## Pre-mRNA-splicing factor CWC25 (CWC25) in Saccharomyces cerevisiae

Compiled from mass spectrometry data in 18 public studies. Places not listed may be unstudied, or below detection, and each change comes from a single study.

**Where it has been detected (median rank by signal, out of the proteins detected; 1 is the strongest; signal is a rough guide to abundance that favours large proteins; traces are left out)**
* cultured cells  no. 2400 of 4100 (13 studies, middle half 2200 to 2600)

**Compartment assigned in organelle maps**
* nucleus  yeast cells

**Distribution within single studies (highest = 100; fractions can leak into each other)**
* fractions of cultured cells: 30 kDa filter retentate 100, 50 kDa filter retentate 39, 100 kDa filter retentate 26

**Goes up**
* wild-type Saccharomyces cerevisiae cells grown in SCD medium | tunicamycin (4 h) vs untreated | 3.6× (n=4)
* wild-type Saccharomyces cerevisiae cells grown in SCD medium | tunicamycin (2 h) vs untreated | 2.5× (n=4)
* wild-type Saccharomyces cerevisiae cells grown in SCD medium | tunicamycin (4 h) vs untreated, in rpn4 deletion cells | 2.4× (n=4)
* whole-cell homogenate of Saccharomyces cerevisiae (strain SSY122) cells grown in SCD medium | 8 mM DTT (2 h) vs untreated | 2.6× (n=3)
* haploid Saccharomyces cerevisiae cells grown in SCD medium | prior heat shock vs no heat shock, 1 h glucose starvation | 2.7× (n=4)
* haploid Saccharomyces cerevisiae cells grown in SCD medium | prior heat shock vs no heat shock, 1 h glucose starvation with antimycin A | 1.6× (n=4)

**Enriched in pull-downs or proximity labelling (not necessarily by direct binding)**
* streptavidin pull-downs from Saccharomyces cerevisiae cells | Tpk1-TurboID pull-down vs wild type without TurboID | 7.7× (n=2)
* streptavidin pull-downs from Saccharomyces cerevisiae cells | Tpk2-TurboID pull-down vs wild type without TurboID | 5× (n=2)